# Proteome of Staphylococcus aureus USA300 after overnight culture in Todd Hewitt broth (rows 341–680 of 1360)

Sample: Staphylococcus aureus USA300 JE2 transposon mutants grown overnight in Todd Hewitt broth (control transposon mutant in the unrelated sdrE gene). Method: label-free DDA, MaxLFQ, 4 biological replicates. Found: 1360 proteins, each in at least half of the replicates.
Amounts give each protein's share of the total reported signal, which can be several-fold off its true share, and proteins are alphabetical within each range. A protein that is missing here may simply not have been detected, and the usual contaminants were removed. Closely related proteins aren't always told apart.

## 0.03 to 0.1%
gene_name	description
adk	Adenylate kinase
aroC	Chorismate synthase
aspS	Aspartate--tRNA ligase
atpH	ATP synthase subunit delta
chdC	Coproheme decarboxylase
coaBC	Coenzyme A biosynthesis bifunctional protein CoaBC
crtN	4,4'-diapophytoene desaturase (4,4'-diaponeurosporene-forming)
ctpA	Carboxyl-terminal protease
ctsR	Transcriptional regulator CtsR
ddh	D-lactate dehydrogenase
dnaA	Chromosomal replication initiator protein DnaA
fadD	Acyl-CoA dehydrogenase FadD
fbp	Fructose-1,6-bisphosphatase class 3
femA	Methicillin resistance protein FemA
ffh	Signal recognition particle protein
fmt	Methionyl-tRNA formyltransferase
folP	Dihydropteroate synthase
ftsY	Signal recognition particle receptor FtsY
gcvT	Aminomethyltransferase
gpsA	Glycerol-3-phosphate dehydrogenase [NAD(P)+]
hemB	Delta-aminolevulinic acid dehydratase
hemL2	Glutamate-1-semialdehyde 2,1-aminomutase 2
hprK	HPr kinase/phosphorylase
hpt	Hypoxanthine phosphoribosyltransferase
hsdM	Type I restriction-modification system, M subunit
hslU	ATP-dependent protease ATPase subunit HslU
infA	Translation initiation factor IF-1
isaB	Immunodominant staphylococcal antigen B
leuS	Leucine--tRNA ligase
map	Methionine aminopeptidase
metK	S-adenosylmethionine synthase
mnmG	tRNA uridine 5-carboxymethylaminomethyl modification enzyme MnmG
modA	Molybdenum ABC transporter, molybdenum-binding protein ModA
moeA	Molybdopterin biosynthesis protein A
msrA	Peptide methionine sulfoxide reductase MsrA
msrB	Peptide methionine sulfoxide reductase MsrB
nagD	Acid sugar phosphatase
nusB	Transcription antitermination protein NusB
pflB	Formate acetyltransferase
psmA1/psmA2	Phenol-soluble modulin alpha 1 peptide
ptsG	PTS system glucose-specific EIICBA component
pyrC	Dihydroorotase
pyrR	Bifunctional protein PyrR
rbfA	Ribosome-binding factor A
ribF	Riboflavin biosynthesis protein
rplI	Large ribosomal subunit protein bL9
rplX	Large ribosomal subunit protein uL24
rpmF	Large ribosomal subunit protein bL32
rpmJ	Large ribosomal subunit protein bL36
rpsR	Small ribosomal subunit protein bS18
rpsU	Small ribosomal subunit protein bS21
rsbU	Sigma-B regulation protein
SAUSA300_0079	Putative lipoprotein
SAUSA300_0172	Uncharacterized protein
SAUSA300_0320	Triacylglycerol lipase
SAUSA300_0377	Putative lipoprotein
SAUSA300_0419	Uncharacterized lipoprotein SAUSA300_0419
SAUSA300_0517	RNA methyltransferase, TrmH family, group 3
SAUSA300_0538	Uncharacterized epimerase/dehydratase SAUSA300_0538
SAUSA300_0556	SIS domain protein
SAUSA300_0601	Hydrolase, alpha/beta hydrolase fold family
SAUSA300_0620	ABC transporter ATP-binding protein
SAUSA300_0636	Dihydroxyacetone kinase, DhaK subunit
SAUSA300_0664	Uncharacterized protein
SAUSA300_0668	Uncharacterized protein
SAUSA300_0753	Epimerase family protein SAUSA300_0753
SAUSA300_0812	Phage capsid protein
SAUSA300_0857	Putative peptidyl-prolyl cis-trans isomerase
SAUSA300_0930	Lipoate--protein ligase
SAUSA300_1011	Uncharacterized protein
SAUSA300_1118	Uncharacterized protein
SAUSA300_1197	Glutathione peroxidase
SAUSA300_1230	Uncharacterized protein
SAUSA300_1240	UPF0154 protein SAUSA300_1240
SAUSA300_1304	Uncharacterized protein
SAUSA300_1321	Bacilliredoxin SAUSA300_1321
SAUSA300_1450	Oxidoreductase, aldo/keto reductase family
SAUSA300_1460	Peptidase, M20/M25/M40 family
SAUSA300_1478	Putative lipoprotein
SAUSA300_1687	FtsK/SpoIIIE family protein
SAUSA300_1728	Oxidoreductase, aldo/keto reductase family
SAUSA300_1793	Calcineurin-like phosphoesterase domain-containing protein
SAUSA300_1864	Putative membrane protein
SAUSA300_1894	Nicotinate phosphoribosyltransferase
SAUSA300_1916	Aminotransferase
SAUSA300_2094	EVE domain-containing protein
SAUSA300_2136	Iron compound ABC transporter, iron compound-binding protein
SAUSA300_2213	AcrB/AcrD/AcrF family protein
SAUSA300_2235	Iron compound ABC transporter, iron compound-binding protein
SAUSA300_2328	DUF4889 domain-containing protein
SAUSA300_2351	Zn-binding lipoprotein adcA-like protein
SAUSA300_2403	Putative lipoprotein
SAUSA300_2422	Uncharacterized oxidoreductase SAUSA300_2422
SAUSA300_2473	Alpha/beta hydrolase fold-3 domain-containing protein
scrB	Sucrose-6-phosphate hydrolase
sodM	Superoxide dismutase [Mn/Fe] 2
ssaA	Secretory antigen SsaA
ssb	Single-stranded DNA-binding protein
sufS	Cysteine desulfurase
thrC	Threonine synthase
thyA	Thymidylate synthase
topA	DNA topoisomerase 1
trpS	Tryptophan--tRNA ligase
truB	tRNA pseudouridine synthase B
typA	GTP-binding protein
uvrA	UvrABC system protein A
uvrB	UvrABC system protein B
walR	Transcriptional regulatory protein WalR
yajC	Preprotein translocase, YajC subunit
ychF	Ribosome-binding ATPase YchF

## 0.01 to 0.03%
gene_name	name
accA	Acetyl-coenzyme A carboxylase carboxyl transferase subunit alpha
accC	Acetyl-CoA carboxylase, biotin carboxylase
accD	Acetyl-coenzyme A carboxylase carboxyl transferase subunit beta
acpP	Acyl carrier protein
addA	ATP-dependent helicase/nuclease subunit A
addB	ATP-dependent helicase/deoxyribonuclease subunit B
adh	Alcohol dehydrogenase
azoR	FMN-dependent NADH:quinone oxidoreductase
betA	Oxygen-dependent choline dehydrogenase
betB	Glycine betaine aldehyde dehydrogenase
bshC	Putative cysteine ligase BshC
carA	Carbamoyl-phosphate synthase small chain
cbf1	Cmp-binding-factor 1
cinA	Putative competence-damage inducible protein
cmk	Cytidylate kinase
coaE	Dephospho-CoA kinase
crtQ	4,4'-diaponeurosporenoate glycosyltransferase
cshA	DEAD-box ATP-dependent RNA helicase CshA
cshB	DEAD-box ATP-dependent RNA helicase CshB
cvfB	Conserved virulence factor B
cysE	Serine acetyltransferase
der	GTPase Der
dltD	Protein DltD
dnaB	Replicative DNA helicase
dnaI	Primosomal protein DnaI
dnaX	DNA polymerase III subunit gamma/tau
dps	General stress protein 20U
dtd	D-aminoacyl-tRNA deacylase
era	GTPase Era
fabD	Malonyl CoA-acyl carrier protein transacylase
fabH	Beta-ketoacyl-[acyl-carrier-protein] synthase III
fni	Isopentenyl-diphosphate delta-isomerase
folA	Dihydrofolate reductase
fruA	Fructose specific permease
ftsK	DNA translocase FtsK
gcvH	Glycine cleavage system H protein
glk	Glucokinase
glmU	Bifunctional protein GlmU
gmk	Guanylate kinase
grpE	Protein GrpE
gtaB	UTP--glucose-1-phosphate uridylyltransferase
hemH	Ferrochelatase
hisS	Histidine--tRNA ligase
HMPREF0776_0218	Iron-sulfur cluster carrier protein
HMPREF0776_0362	HTH domain protein
HMPREF0776_0424	Quinone oxidoreductase, YhdH/YhfP family
HMPREF0776_1496	MAP domain protein
HMPREF0776_2279	Peptidase M16 inactive domain protein
hsdR	Type I restriction enzyme R Protein
hslO	33 kDa chaperonin
hslV	ATP-dependent protease subunit HslV
hutH	Histidine ammonia-lyase
ilvC	Ketol-acid reductoisomerase (NADP(+))
lacG	6-phospho-beta-galactosidase
ldh1	L-lactate dehydrogenase 1
lepA	Elongation factor 4
ligA	DNA ligase
lip	Triacylglycerol lipase
lipA	Lipoyl synthase
lysA	Diaminopimelate decarboxylase
manA	Mannose-6-phosphate isomerase, class I
mcsB	Protein-arginine kinase
mfd	Transcription-repair-coupling factor
mnmA	tRNA-specific 2-thiouridylase MnmA
mnmE	tRNA modification GTPase MnmE
mraZ	Transcriptional regulator MraZ
mreC	Cell shape-determining protein MreC
mtnN	5'-methylthioadenosine/S-adenosylhomocysteine nucleosidase
murB	UDP-N-acetylenolpyruvoylglucosamine reductase
murC	UDP-N-acetylmuramate--L-alanine ligase
murD	UDP-N-acetylmuramoylalanine--D-glutamate ligase
murF	UDP-N-acetylmuramoyl-tripeptide--D-alanyl-D-alanine ligase
murG	UDP-N-acetylglucosamine--N-acetylmuramyl-(pentapeptide) pyrophosphoryl-undecaprenol N-acetylglucosamine transferase
murI	Glutamate racemase
mutS2	Endonuclease MutS2
nadK	NAD kinase
nfo	Probable endonuclease 4
nrdR	Transcriptional repressor NrdR
opp-1A	Oligopeptide permease, peptide-binding protein
oppA	Oligopeptide ABC transporter, substrate-binding protein
panB	3-methyl-2-oxobutanoate hydroxymethyltransferase
parC	DNA topoisomerase 4 subunit A
parE	DNA topoisomerase 4 subunit B
pcrA	ATP-dependent DNA helicase
pdxT	Pyridoxal 5'-phosphate synthase subunit PdxT
pepT	Peptidase T
pgcA	Phosphoglucomutase
pheS	Phenylalanine--tRNA ligase alpha subunit
pheT	Phenylalanine--tRNA ligase beta subunit
phoP	Alkaline phosphatase synthesis transcriptional regulatory protein PhoP
pknB	Protein kinase
plsX	Phosphate acyltransferase
polC	DNA polymerase III PolC-type
prfA	Peptide chain release factor 1
pth	Peptidyl-tRNA hydrolase
purC	Phosphoribosylaminoimidazole-succinocarboxamide synthase
purD	Phosphoribosylamine--glycine ligase
purH	Bifunctional purine biosynthesis protein PurH
purL	Phosphoribosylformylglycinamidine synthase subunit PurL
pyrB	Aspartate carbamoyltransferase catalytic subunit
pyrD	Dihydroorotate dehydrogenase (quinone)
recN	DNA repair protein RecN
rex	Redox-sensing transcriptional repressor Rex
rho	Transcription termination factor Rho
ribBA	Riboflavin biosynthesis protein RibBA
rluB	Pseudouridine synthase
rnr	Ribonuclease R
rpmB	Large ribosomal subunit protein bL28
rpmG2/rpmG1	Large ribosomal subunit protein bL33B
rpoE	Probable DNA-directed RNA polymerase subunit delta
rpoZ	DNA-directed RNA polymerase subunit omega
rsbV	Anti-sigma factor antagonist
rsmH	Ribosomal RNA small subunit methyltransferase H
saeS	Histidine protein kinase SaeS
sarR	HTH-type transcriptional regulator SarR
SAUSA300_0014	DHH subfamily 1 protein
SAUSA300_0055	Alcohol dehydrogenase, zinc-containing
SAUSA300_0097	DNA2/NAM7 helicase-like C-terminal domain-containing protein
SAUSA300_0105	Peptidase, M20/M25/M40 family
SAUSA300_0198	Sce7725 family protein
SAUSA300_0212	Oxidoreductase, Gfo/Idh/MocA family
SAUSA300_0225	Putative acyl-CoA acetyltransferase FadA
SAUSA300_0234	Putative flavohemoprotein
SAUSA300_0247	Putative teichoic acid biosynthesis protein B
SAUSA300_0252	Glycosyl transferase, group 2 family protein
SAUSA300_0289	TIGR01741 family protein
SAUSA300_0316	ROK family protein
SAUSA300_0329	Putative oxidoreductase
SAUSA300_0339	Luciferase-like domain-containing protein
SAUSA300_0340	NADH-dependent FMN reductase
SAUSA300_0343	Acetyltransferase, GNAT family
SAUSA300_0355	Probable acetyl-CoA acyltransferase
SAUSA300_0384	Uncharacterized protein
SAUSA300_0437	Lipoprotein
SAUSA300_0474	Putative endoribonuclease L-PSP
SAUSA300_0484	RQC P-site tRNA stabilizing factor
SAUSA300_0486	Polyribonucleotide nucleotidyltransferase
SAUSA300_0540	HAD-superfamily hydrolase, subfamily IA, variant 1
SAUSA300_0544	Hydrolase, haloacid dehalogenase-like family
SAUSA300_0557	HAD-superfamily hydrolase, subfamily IA, variant 1
SAUSA300_0589	Aldo/keto reductase family protein
SAUSA300_0593	Cytosolic protein
SAUSA300_0598	Putative iron compound ABC transporter, iron compound-binding protein
SAUSA300_0637	Dihydroxyacetone kinase, DhaL subunit
SAUSA300_0649	DUF47 domain-containing protein
SAUSA300_0666	Cytokinin riboside 5-monophosphate phosphoribohydrolase
SAUSA300_0711	Putative lipid kinase SAUSA300_0711
SAUSA300_0717	Ribonucleoside-diphosphate reductase, beta subunit
SAUSA300_0721	Transferrin receptor
SAUSA300_0740	HD domain-containing protein
SAUSA300_0769	Putative lipoprotein
SAUSA300_0789	Putative thioredoxin
SAUSA300_0798	Lipoprotein
SAUSA300_0834	D-isomer specific 2-hydroxyacid dehydrogenase
SAUSA300_0859	NADH-dependent flavin oxidoreductase
SAUSA300_0939	Glycosyl transferase, group 1 family protein
SAUSA300_0952	Aminotransferase
SAUSA300_0958	Transcriptional regulator
SAUSA300_1003	Uncharacterized protein
SAUSA300_1007	Inositol monophosphatase family protein
SAUSA300_1020	Glycerophosphoryl diester phosphodiesterase family protein
SAUSA300_1050	dITP/XTP pyrophosphatase
SAUSA300_1090	Pseudouridine synthase
SAUSA300_1101	Putative fibronectin/fibrinogen binding protein
SAUSA300_1136	Ribosome biogenesis GTPase A
SAUSA300_1181	TIGR00282 family metallophosphoesterase
SAUSA300_1182	Pyruvate ferredoxin oxidoreductase, alpha subunit
SAUSA300_1226	Homoserine dehydrogenase
SAUSA300_1248	Uncharacterized protein SAUSA300_1248
SAUSA300_1323	Scaffold protein Nfu/NifU N-terminal domain-containing protein
SAUSA300_1333	Dynamin N-terminal domain-containing protein
SAUSA300_1336	Uncharacterized protein
SAUSA300_1351	Zinc metallopeptidase
SAUSA300_1437	PhiSLT ORF204-like protein
SAUSA300_1456	Alpha-amylase
SAUSA300_1464	Dihydrolipoamide acetyltransferase component of pyruvate dehydrogenase complex
SAUSA300_1466	2-oxoisovalerate dehydrogenase subunit alpha
SAUSA300_1492	Putative lipoprotein
SAUSA300_1495	Uncharacterized protein
SAUSA300_1523	Putative pyruvate, phosphate dikinase regulatory protein
SAUSA300_1534	Uncharacterized protein
SAUSA300_1552	bis(5'-nucleosyl)-tetraphosphatase (symmetrical)
SAUSA300_1554	Uncharacterized protein
SAUSA300_1583	Rrf2 family transcriptional regulator
SAUSA300_1624	MutT/nudix family protein
SAUSA300_1650	Uncharacterized protein
SAUSA300_1653	UPF0173 metal-dependent hydrolase SAUSA300_1653
SAUSA300_1654	Uncharacterized peptidase SAUSA300_1654
SAUSA300_1665	Uncharacterized protein
SAUSA300_1692	PepSY domain-containing protein
SAUSA300_1710	Putative lysophospholipase
SAUSA300_1795	UPF0342 protein SAUSA300_1795
SAUSA300_1800	Ribosomal large subunit pseudouridine synthase, RluD subfamily
SAUSA300_1872	Lipid II isoglutaminyl synthase (glutamine-hydrolyzing) subunit GatD
SAUSA300_1884	CamS sex pheromone cAM373
SAUSA300_1898	Rhamnogalacturonase A/B/Epimerase-like pectate lyase domain-containing protein
SAUSA300_1965	Conserved hypothetical phage protein
SAUSA300_1970	Putative exonuclease
SAUSA300_1976	Probable succinyl-diaminopimelate desuccinylase
SAUSA300_2021	S1 RNA binding domain protein
SAUSA300_2085	DUF2750 domain-containing protein
SAUSA300_2087	Peptidase M20 domain-containing protein 2
SAUSA300_2093	DUF393 domain-containing protein
SAUSA300_2101	SAP domain protein
SAUSA300_2102	Haloacid dehalogenase-like hydrolase
SAUSA300_2112	YbbR-like domain-containing protein
SAUSA300_2146	Zinc-type alcohol dehydrogenase-like protein
SAUSA300_2246	YokE-like PH domain-containing protein
SAUSA300_2255	Monooxygenase family protein
SAUSA300_2259	Putative transcriptional regulator
SAUSA300_2284	Uncharacterized protein
SAUSA300_2319	Ferredoxin--NADP reductase
SAUSA300_2357	ABC transporter, ATP-binding protein
SAUSA300_2378	Uncharacterized protein
SAUSA300_2400	Glutamyl-aminopeptidase
SAUSA300_2483	3-hydroxy-3-methylglutaryl coenzyme A reductase
SAUSA300_2496	D-isomer specific 2-hydroxyacid dehydrogenase family protein
SAUSA300_2529	PhnB-like domain-containing protein
SAUSA300_2576	Phosphotransferase system, fructose-specific IIABC component
SAUSA300_2620	UPF0312 protein SAUSA300_2620
SAUSA300_2631	Putative N-acetyltransferase
SAUSA300_2643	Putative chromosome partioning protein, ParB family
secF	Protein-export membrane protein SecF
sirA	Iron compound ABC transporter, iron compound-binding protein SirA
smc	Chromosome partition protein Smc
spsB	Signal peptidase I
tag	DNA-3-methyladenine glycosidase
tarJ	Ribulose-5-phosphate reductase
trmFO	Methylenetetrahydrofolate--tRNA-(uracil-5-)-methyltransferase TrmFO
vraR	DNA-binding response regulator